== Protein TRIGALACTOSYLDIACYLGLYCEROL 1, chloroplastic (TGD1) in Arabidopsis thaliana ==

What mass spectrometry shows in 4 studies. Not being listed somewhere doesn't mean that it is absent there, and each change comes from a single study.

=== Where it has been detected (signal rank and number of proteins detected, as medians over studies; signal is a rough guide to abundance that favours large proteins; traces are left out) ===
* shoot	#1900 of 6100 (2 studies, 1300 to 2400)
* root	#3300 of 7300 (2 studies, 2200 to 4300)
* seed	#4300 of 7800 (1 study)

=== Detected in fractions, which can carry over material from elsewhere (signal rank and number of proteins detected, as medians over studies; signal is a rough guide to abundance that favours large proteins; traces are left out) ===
* seed, polysomes	#1300 of 5300 (1 study)